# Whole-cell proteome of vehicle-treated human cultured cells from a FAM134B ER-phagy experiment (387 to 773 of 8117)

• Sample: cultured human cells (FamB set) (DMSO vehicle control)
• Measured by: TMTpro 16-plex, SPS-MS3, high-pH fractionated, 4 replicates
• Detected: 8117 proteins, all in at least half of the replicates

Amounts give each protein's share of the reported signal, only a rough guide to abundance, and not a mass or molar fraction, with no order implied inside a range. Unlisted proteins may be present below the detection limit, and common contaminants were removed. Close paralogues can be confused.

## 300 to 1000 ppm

• ABCD3
• ABCE1
• ABCF2
• ACADVL
• ACAT1
• ACSL4
• ADNP
• AFDN
• AHSA1
• ALDH7A1
• ANKRD17
• ANP32A
• ANXA5
• AP1G1
• AP2A1
• AP3B1
• AP3D1
• API5
• AQR
• ARCN1
• ARF3
• ARID1A
• ATAD2
• ATAD3A
• ATL3
• ATP5F1C
• ATP6V1A
• BAIAP2
• BCAP31
• BCLAF1
• BICD2
• BIRC6
• BMS1
• BOD1L1
• BOP1
• BZW1
• CALD1
• CAPN1
• CAPN2
• CAPRIN1
• CARS1
• CAVIN1
• CD2AP
• CDC27
• CDC37
• CDC5L
• CEBPZ
• CGN
• CHAMP1
• CHORDC1
• CIP2A
• CLASP1
• CLIC4
• CLIP1
• CNDP2
• CNP
• COPG1
• CORO1C
• CPSF1
• CS
• CTNND1
• CUL2
• CYFIP1
• DBN1
• DDX10
• DDX17
• DDX19A
• DDX23
• DDX24
• DDX27
• DDX39B
• DDX42
• DHRS2
• DHX29
• DHX30
• DHX36
• DHX38
• DIAPH1
• DIDO1
• DIS3
• DLAT
• DLD
• DNAJA1
• DNAJA2
• EEF1D
• EHD1
• EIF2A
• EIF2AK2
• EIF2S2
• EIF2S3
• EIF3D
• EIF3E
• EIF3H
• EIF3I
• EIF5A
• EP400
• EPHA2
• ERBIN
• ERP29
• ESF1
• ETF1
• ETFA
• EXOSC10
• FANCI
• FARSB
• FBL
• FERMT2
• FH
• FLII
• FLOT1
• FRYL
• FTSJ3
• FUBP1
• FXR1
• G3BP1
• G6PD
• GALNT2
• GBF1
• GFM1
• GFPT1
• GIGYF2
• GLG1
• GLS
• GPD2
• GRSF1
• GSPT1
• GTF2I
• GTPBP4
• H2AC20
• H3C1
• HCFC1
• HDGF
• HERC2
• HIP1R
• HMGB1
• HMMR
• HNRNPF
• HNRNPUL1
• HNRNPUL2
• HP1BP3
• HSD17B4
• HTATSF1
• IARS2
• IDH1
• IGF2BP2
• ILF2
• IPO9
• IQGAP3
• ITGAV
• KHDRBS1
• KIF20A
• KIF20B
• KLC1
• KNL1
• KNTC1
• LAP3
• LASP1
• LETM1
• LONP1
• LRP1
• LRRC59
• LTA4H
• LTN1
• LUZP1
• MACROH2A1
• MAGEA4
• MAGED2
• MARS1
• MAT2A
• MCM7
• MDC1
• MGA
• MSH2
• MSH6
• MTA2
• MTOR
• MVP
• MYO6
• NAP1L1
• NARS1
• NCAPG
• NCAPH
• NCOR2
• NDC80
• NDUFS1
• NF1
• NF2
• NKRF
• NLN
• NOC3L
• NOL11
• NOP58
• NRDC
• NUP107
• NUP133
• NUP160
• NUP214
• OLA1
• PABPC4
• PAICS
• PAK2
• PARP14
• PBRM1
• PCNA
• PDIA6
• PDS5B
• PES1
• PFKP
• PGAM1
• PHB2
• PHGDH
• PIK3C2A
• PITPNB
• PLAA
• PLCB3
• PLOD1
• PLXNB2
• PNPT1
• POGZ
• POLE
• POLR1A
• POLR2B
• POR
• PPA1
• PPIB
• PPIF
• PPM1G
• PPME1
• PPP1R12A
• PPP2R1A
• PRDX5
• PRDX6
• PRKCA
• PRKCSH
• PRMT1
• PRPF40A
• PRRC2A
• PSIP1
• PSMA1
• PSMC4
• PSMC5
• PSMC6
• PSMD12
• PSMD13
• PTBP1
• PTK2
• PTPN1
• PTPRF
• PUM3
• PYGB
• PYGL
• RAB10
• RAB7A
• RAI14
• RALY
• RAN
• RBM10
• RBM14
• RBM25
• RBM28
• RBM39
• RBM6
• RDX
• RFC1
• RNF20
• RNF40
• RPA1
• RPAP3
• RPL10
• RPL10A
• RPL12
• RPL13
• RPL17
• RPL18A
• RPL19
• RPL21
• RPL23
• RPL23A
• RPL24
• RPL30
• RPL6
• RPL7
• RPL8
• RPL9
• RPN2
• RPS11
• RPS12
• RPS13
• RPS16
• RPS17
• RPS18
• RPS6
• RPS6KA1
• RPS7
• RPS9
• RPSA
• RRM1
• RUVBL1
• RUVBL2
• SACS
• SAFB2
• SART1
• SCFD1
• SCRIB
• SEC24C
• SEPTIN2
• SEPTIN7
• SERPINH1
• SF3A3
• SIN3A
• SLC25A13
• SLC3A2
• SLK
• SMARCA1
• SMARCA4
• SMARCC2
• SNRNP70
• SNW1
• SPEN
• SRP68
• SRP72
• SRPRA
• SRRM2
• SRSF1
• SSRP1
• ST13
• STAG1
• STAT1
• STAU1
• STMN1
• STRAP
• SUCLG2
• SUGP2
• SUGT1
• SUPT5H
• SUPT6H
• TAF15
• TALDO1
• TCERG1
• TFAM
• TGM2
• TIMM44
• TJP2
• TNKS1BP1
• TNPO1
• TOP2B
• TPM2
• TPP2
• TPX2
• TRIP10
• TRIP12
• TRMT10C
• TUBB6
• TXNRD1
• U2AF2
• U2SURP
• UBA6
• UBE2O
• UBR5
• UBTF
• UGP2
• UPF1
• UQCRC1
• UQCRC2
• URB1
• USO1
• USP10
• USP14
• USP47
• USP9X
• UTP14A
• UTP6
• VAPA
• VPS35
• WDHD1
• WDR1
• WDR3
• XPO5
• XPO7
• YBX1
• YME1L1
• YWHAH
• YWHAQ
• ZFR
• ZW10

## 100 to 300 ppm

• ACTR1A
• HMGA1